ZBTB22 (Zinc finger and BTB domain-containing protein 22) in Homo sapiens

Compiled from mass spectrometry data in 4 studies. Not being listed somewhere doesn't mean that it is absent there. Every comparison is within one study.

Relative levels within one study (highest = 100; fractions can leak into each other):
- HCC1187 cells 100, LCC2 cells 98, MCF7 cells 73, HCC1569 cells 53, down to SK-BR-3 cells 34

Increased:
- H9 human embryonic stem cells differentiating into induced neurons by NGN2 induction; day 4 vs day 0 of neuronal differentiation: 1.6x (n=2)
- H9 human embryonic stem cells differentiating into induced neurons by NGN2 induction; day 6 vs day 0 of neuronal differentiation: 1.9x (n=2)
- H9 human embryonic stem cells differentiating into induced neurons by NGN2 induction; day 8 vs day 0 of neuronal differentiation: 2.6x (n=2)
- H9 human embryonic stem cells differentiating into induced neurons by NGN2 induction; day 10 vs day 0 of neuronal differentiation: 3.2x (n=2)
- H9 human embryonic stem cells differentiating into induced neurons by NGN2 induction; day 12 vs day 0 of neuronal differentiation: 3.3x (n=2)

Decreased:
- H9 human embryonic stem cells differentiating into induced neurons by NGN2 induction; day 1 vs day 0 of neuronal differentiation: 1.5x (n=2)

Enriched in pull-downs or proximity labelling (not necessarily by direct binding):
- native mononucleosome chromatin immunoprecipitates from human HEK293T cells; VPS72 antibody IP vs GFP antibody IP: 5.9x (n=2)

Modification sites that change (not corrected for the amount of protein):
- S599 phosphorylation (O15209): human OVCAR5 ovarian cancer cells; cisplatin for 24 h vs untreated, V5-CT45 cells: 1.6x higher (n=4)